# Rdh11 (Retinol dehydrogenase 11) in Mesocricetus auratus

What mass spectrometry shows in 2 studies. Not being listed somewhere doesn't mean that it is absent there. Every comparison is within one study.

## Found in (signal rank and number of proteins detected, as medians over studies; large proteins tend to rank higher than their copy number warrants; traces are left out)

* BHK-21 cells	rank 2100 of 7000 (1 study)
* inferior colliculus	rank 2400 of 5000 (1 study)

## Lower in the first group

* hamster BHK-21 fibroblast cells | 4 °C cold exposure vs 37 °C | 1.6x (n=4)